Uncharacterized protein YieF (yieF) in Escherichia coli

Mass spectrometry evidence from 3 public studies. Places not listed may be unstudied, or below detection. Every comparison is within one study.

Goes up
uropathogenic Escherichia coli CFT073 cells grown in MOPS glucose minimal medium | fur deletion vs wild type, anaerobic growth | 1.6x (n=3)

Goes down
extraintestinal pathogenic Escherichia coli strain UTI89 grown in LB to mid-log phase | miaA deletion vs wild type | 2.4x (n=3)
engineered formatotrophic Escherichia coli K4 strains | evolved K4Me2 vs K4e parental strain | 1.6x (n=3)